**Large ribosomal subunit protein bL12m (MRPL12), Bos taurus**

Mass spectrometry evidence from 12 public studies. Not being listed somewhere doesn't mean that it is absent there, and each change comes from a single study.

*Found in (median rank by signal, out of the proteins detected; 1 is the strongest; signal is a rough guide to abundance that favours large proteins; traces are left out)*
- cumulus cells  #520 of 2100 (1 study)
- MDBK cells (Bos taurus with Caprine alphaherpesvirus 1)  #980 of 3100 (1 study)
- blastocyst  #820 of 2200 (2 studies, 590 to 1000)
- MDBK cells  #1000 of 3100 (1 study)
- rumen epithelium  #1200 of 3000 (1 study)
- myoblasts  #1700 of 4800 (1 study)
- corpus luteum  #1100 of 1700 (1 study)
- endometrial epithelial cells  #1200 of 1700 (1 study)
- kidney  #2100 of 5200 (1 study)
- arcuate nucleus  #2700 of 4300 (1 study)

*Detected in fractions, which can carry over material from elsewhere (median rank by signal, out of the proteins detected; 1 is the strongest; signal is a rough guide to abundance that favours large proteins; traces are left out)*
- heart, mitochondria  #280 of 3500 (1 study)

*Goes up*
- pools of 4 in vivo-developed embryos from Holstein donor cows | blastocyst vs 8-12 cell stage | quantified only in blastocyst (n=4)

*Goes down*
- corpus luteum of German Fleckvieh dairy cows | pregnancy month >7 vs month 1-2 | 2.1-fold (n=8)